UBTD1 – Ubiquitin domain-containing protein 1 in Homo sapiens [Q9HAC8]

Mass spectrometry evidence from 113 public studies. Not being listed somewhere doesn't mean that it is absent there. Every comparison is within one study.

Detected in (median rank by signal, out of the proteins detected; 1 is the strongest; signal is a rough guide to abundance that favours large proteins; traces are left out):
- iPSC-derived astrocytes; no. 1700 of 6800 (3 studies, 1600 to 4800)
- lung endothelial cells; no. 2700 of 8500 (1 study)
- HFE145 cells; no. 1400 of 2400 (1 study)
- skin fibroblasts; no. 2800 of 7300 (2 studies, 2300 to 3200)
- kidney endothelial cells; no. 3000 of 8500 (1 study)
- RD cells (Homo sapiens with Enterovirus A71); no. 1700 of 2600 (1 study)
- RPE1 cells; no. 2200 of 4200 (2 studies, 2000 to 2500)
- keratinocytes; no. 2400 of 4900 (1 study)
- blood outgrowth endothelial cells; no. 3200 of 8300 (1 study)
- brain endothelial cells; no. 3200 of 8500 (1 study)
- endothelial colony forming cells; no. 3300 of 8300 (1 study)
- monocyte-derived macrophages; no. 2900 of 6300 (2 studies, 2300 to 3500)
- U2OS cells; no. 3300 of 7600 (3 studies, 3200 to 3800)
- BT-549 cells; no. 3200 of 7000 (1 study)
- HMC3 cells; no. 3400 of 8100 (2 studies, 2200 to 4700)
- cardiac endothelial cells; no. 3600 of 8400 (1 study)
- aortic endothelial cells; no. 3800 of 8600 (1 study)
- liver endothelial cells; no. 3900 of 8400 (1 study)
- hippocampus; no. 3100 of 5300 (1 study)
- SW620 cells; no. 3600 of 6800 (1 study)
- IMR-90 cells; no. 3800 of 7500 (1 study)
- HUVEC; no. 3800 of 7500 (4 studies, 3200 to 5100)
- MCF7 cells; no. 3700 of 6900 (3 studies, 3700 to 4600)
- proximal tubular epithelial cells; no. 3600 of 6400 (1 study)
- SW480 cells; no. 3800 of 6900 (1 study)
- PC-3 cells; no. 3800 of 6900 (3 studies, 2400 to 3800)
- bone marrow mesenchymal stem cells; no. 3900 of 7100 (1 study)
- dermal microvascular endothelial cells; no. 3800 of 6500 (1 study)
- skin organoid epidermis; no. 4000 of 7100 (1 study)
- hTERT RPE-1 cells; no. 4200 of 7800 (2 studies, 3600 to 4800)
- MDA-MB-468 cells; no. 5000 of 11000 (1 study)
- astrocytes (Homo sapiens with Human immunodeficiency virus 1 with Severe acute respiratory syndrome coronavirus 2); no. 3600 of 5600 (1 study)
- brain microvascular endothelial cells; no. 3900 of 6300 (2 studies, 3200 to 4500)
- T47D cells; no. 4000 of 6900 (1 study)
- gingival fibroblasts (Homo sapiens with Human alphaherpesvirus 1); no. 3500 of 5200 (1 study)
- NCI-H292 cells; no. 3800 of 6000 (1 study)
- iPSC-derived endothelial cells; no. 4100 of 6700 (1 study)
- osteoblasts; no. 4300 of 7100 (1 study)
- HepG2 cells; no. 4500 of 7700 (4 studies, 2900 to 5100)
- hepatic stellate cells; no. 4100 of 6400 (1 study)
- astrocytes; no. 3900 of 5600 (1 study)
- low-grade serous ovarian carcinoma cell lines; no. 3800 of 5500 (1 study)
- MDA-MB-231 cells; no. 5000 of 9300 (3 studies, 4200 to 5500)
- TIG-3 cells; no. 4300 of 6700 (1 study)
- VL-17A cells; no. 4200 of 6100 (1 study)
- HEK293 cells; no. 4600 of 7500 (3 studies, 3300 to 5800)
- induced pluripotent stem cells; no. 4800 of 7900 (2 studies, 4700 to 4800)
- articular chondrocytes; no. 4600 of 7200 (1 study)
- kidney tubular epithelial cells; no. 5200 of 9200 (1 study)
- osteosarcoma cells; no. 4600 of 7100 (1 study)
- PANC-1 cells; no. 4800 of 7600 (2 studies, 4000 to 5600)
- mesenchymal stem cells; no. 4600 of 6800 (1 study)
- GSC456 glioblastoma stem cells; no. 4700 of 7000 (1 study)
- HEK293T cells; no. 5400 of 9000 (2 studies, 5300 to 5500)
- LM2 cells; no. 4900 of 7400 (1 study)
- PSN1 cells; no. 5300 of 8900 (1 study)
- MIA PaCa-2 cells; no. 4800 of 7000 (3 studies, 3400 to 5200)
- giant cell tumor of bone cells; no. 4800 of 7000 (1 study)
- prostate cancer cells; no. 5900 of 9600 (1 study)
- iPSC-derived astrocytes (Homo sapiens with JC polyomavirus); no. 5200 of 7600 (1 study)
- HT-1080 cells; no. 5600 of 8500 (2 studies, 5400 to 5700)
- NCI-H660 cells; no. 5900 of 9500 (1 study)
- SU.86.86 cells; no. 5500 of 7900 (1 study)
- SH-SY5Y cells; no. 5700 of 8400 (1 study)
- trophectoderm-like cells; no. 5900 of 8600 (1 study)
- A549 cells (Homo sapiens with Influenza A virus); no. 5900 of 8600 (1 study)
- lentoid bodies; no. 5900 of 8700 (1 study)
- iPSC-derived cardiomyocytes; no. 7300 of 11000 (1 study)
- SK-MEL-28 cells; no. 7300 of 11000 (1 study)

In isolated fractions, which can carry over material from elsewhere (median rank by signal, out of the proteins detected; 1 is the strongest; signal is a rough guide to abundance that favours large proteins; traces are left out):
- A549 cells, early endosomes (Homo sapiens with Influenza A virus); no. 540 of 7400 (1 study)
- A549 cells, late endosomes (Homo sapiens with Influenza A virus); no. 610 of 7200 (1 study)
- cardiac progenitor cells, extracellular vesicles; no. 260 of 880 (1 study)
- urine, extracellular vesicles; no. 580 of 2200 (2 studies, 370 to 780)
- iPSC-derived astrocytes, extracellular vesicles; no. 830 of 3600 (1 study)
- iPSC-derived astrocytes, extracellular vesicles (Homo sapiens with JC polyomavirus); no. 910 of 3600 (1 study)
- iPSC-derived cardiac fibroblast matrix, decellularized extracellular matrix; no. 1300 of 5700 (1 study)

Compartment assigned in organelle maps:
- cytoplasm; MRC-5 cells, fibroblasts
- plasma membrane; U2OS cells, CFBE41o- cells

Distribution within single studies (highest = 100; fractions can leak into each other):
- pleura cancer cell lines 100, thyroid cancer cells 99, central nervous system cancer cell lines 63, endometrium cancer cell lines 51, down to haematopoietic and lymphoid cancer cell lines 11
- HBMEC/ciB cells plasma membrane 100, HBMEC/ciB cells crude membranes 55, hCMEC/D3 cells plasma membrane 50, hCMEC/D3 cells crude membranes 30
- BT-549 cells 100, HCC1569 cells 43, HCC1954 cells 38, HCC70 cells 37, down to LCC2 cells 20
- BT-549 cells 100, HCC1599 cells 61, SUM185PE cells 57, MDA-MB-231 cells 46, down to MDA-MB-453 cells 32
- HUVEC 100, iPSC-derived endothelial cells 59, induced pluripotent stem cells 18
- PH5CH hepatocytes 100, HLE cells 75, SNU-387 cells 74, SNU-182 cells 52, down to HuH-6 cells 22
- PH5CH cells 100, PH5CM-LTb1 cells 91, PH5CH-LTm cells 84, HLE cells 76, down to Huh-6 cells 22
- fractions of MDA-MB-231 cells: small extracellular vesicles 100, blebbisomes 50, large extracellular vesicles 43, motile vesicles 42

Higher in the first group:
- term vs second trimester gestation, in extracellular vesicles isolated from human amniotic fluid: 2.4× (n=6)
- 1% O2 vs 20% O2 for 7 days, in primary human coronary artery endothelial cells cultured for 7 days: 1.7× (n=5)
- FBL knockdown vs scrambled control, 96 h, in cultured human cells: 1.3× (n=3)
- C9ORF72 frontotemporal dementia vs control, in synaptosomes from postmortem human frontal cortex: 1.7× (n=10)
- BRG1 knockout after 8 months vs early time point, in human HCT116 colorectal cancer cells: 1.6× (n=2)
- iPSC-derived endothelial cells (day 21) vs undifferentiated iPSCs, in human iPSC-derived endothelial cells vs human induced pluripotent stem cells: 2.9× (n=3)
- day 14 of neuronal differentiation vs undifferentiated iPSCs, in human KOLF2.1J iPSCs differentiated into neurons in culture: 1.9× (n=5)
- differentiation day 4 (96 h) vs proliferating myoblasts (day -1), in immortalized human KM155C25 skeletal muscle satellite cells: 1.6× (n=3)
- STARD7 shRNA knockdown vs control shRNA, in human MCF7 breast cancer cells: 1.6× (n=3)
- palbociclib (7 days) vs DMSO, in serum-containing medium, in human MDA-MB-231 breast cancer cells: 1.9× (n=2)
- palbociclib (7 days) vs DMSO, serum-free medium for the last 24 h, in human MDA-MB-231 breast cancer cells: 1.4× (n=3)
- CAF-induced MDSC vs immature dendritic cells, in monocyte-derived myeloid cells from healthy human blood donors: 2.6× (n=3)
- day 3 vs day 0 of neuronal induction, 2D culture, in human ReNcell neural stem cells differentiated into neurons: 1.6× (n=2)
- day 8 vs day 0 of neuronal induction, 2D culture, in human ReNcell neural stem cells differentiated into neurons: 2× (n=2)
- day 18 vs day 0 of neuronal induction, 2D culture, in human ReNcell neural stem cells differentiated into neurons: 1.8× (n=2)
- day 3 vs day 0 of neuronal induction, 3D culture, in human ReNcell neural stem cells differentiated into neurons: 1.5× (n=2); this study has 2 more such comparisons
- PMA-differentiated M0 macrophages vs undifferentiated THP-1 monocytes, in PMA-differentiated human THP-1 macrophages vs human THP-1 cells: 1.8× (n=3)
- chloroquine vs untreated, in small extracellular vesicles from human triple-negative breast cancer cells: 1.4× (n=3)

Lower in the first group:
- 22Rv1 prostate cancer cells vs benign RWPE-1 cells, both in MEM, in human 22Rv1 prostate cancer cells vs human RWPE-1 benign prostate epithelial cells: 4.5× (n=3)
- interferon gamma vs untreated, in cultured human brain endothelial cells: 1.9× (n=3)
- chronic heat stress 39 °C for 1 day vs 37 °C, Hsp90α knockout, in human HEK293T cells: 1.8× (n=3)
- JC polyomavirus infection (day 21) vs mock infection, in small extracellular vesicles from the supernatant of human iPSC-derived astrocytes: 1.7× (n=4)
- JC polyomavirus infection (day 28) vs mock infection, in small extracellular vesicles from the supernatant of human iPSC-derived astrocytes: 1.8× (n=4)
- LNCaP prostate cancer cells vs benign RWPE-1 cells, both in MEM, in human LNCaP prostate cancer cells vs human RWPE-1 benign prostate epithelial cells: 3.6× (n=3)
- IFN-γ (48 h) vs no IFN-γ, both with PTP4A1 siRNA, in human NCI-H1944 lung adenocarcinoma cells: 1.3× (n=3)
- BCL2 inhibitor (72 h) vs DMSO, in human high-grade serous ovarian cancer cells: quantified only in DMSO (n=3)
- 10 µM TBBPA vs DMSO (8 days), in in vitro differentiated human SGBS adipocytes: 1.9× (n=4)
- 10 µM TCBPA vs DMSO (8 days), in in vitro differentiated human SGBS adipocytes: 1.6× (n=4)
- reconditioning with whole blood vs decellularized, in tissue-engineered human veins: 1.5× (n=15)

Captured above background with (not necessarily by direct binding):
- IQGAP3 promoter region 1 DNA pull-down vs control pull-down, in biotinylated DNA pull-downs from nuclear extracts of human glioblastoma stem cells: quantified only in promoter region 1 (n=2)
- IQGAP3 promoter region 2 DNA pull-down vs control pull-down, in biotinylated DNA pull-downs from nuclear extracts of human glioblastoma stem cells: quantified only in promoter region 2 (n=2)
- alk-16 labelling vs DMSO, both hydroxylamine eluted, in click chemistry streptavidin pull-downs (hydroxylamine eluted) from human HEK293T cells: quantified only in alk-16 (n=3)
- anti-AAK1 IP from wild-type vs AAK1 knockout cells, in anti-AAK1 immunoprecipitates from human hTERT RPE1 cells: 5.7× (n=4)

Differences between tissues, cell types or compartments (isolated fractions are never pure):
- nuclear vs cytoplasmic fraction, mock-infected, in Homo sapiens foreskin fibroblasts: quantified only in Nucleus mock (n=3)
- plasma membrane vs crude membrane in HBMEC/ciB cells, in Homo sapiens HBMEC/ciB cells: 1.8× higher (n=3)
- HBMEC/ciB vs hCMEC/D3 plasma membrane, in Homo sapiens plasma membrane: 1.9× higher (n=3)
- HepG2 cells vs PH5CH hepatocytes, in Homo sapiens: 3.6× lower (n=3)
- HUVECs vs iPSCs, in Homo sapiens: 4.8× higher (n=3)
- MoVes vs small EVs, in extracellular vesicles from human MDA-MB-231 breast cancer cells: 2.2× lower (n=3)
- extracellular vesicles vs whole cell lysate, in Homo sapiens trophectoderm stem cells: quantified only in EVs (n=6)

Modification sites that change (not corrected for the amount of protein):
- S164 phosphorylation (Q9HAC8): 10% serum (10 min) vs untreated, in human cardiac myocytes (HCM) in culture: 2× higher (n=4)
- S164 phosphorylation (Q9HAC8): 10% serum (10 min) vs untreated, in human HaCaT cells: 1.7× lower (n=4)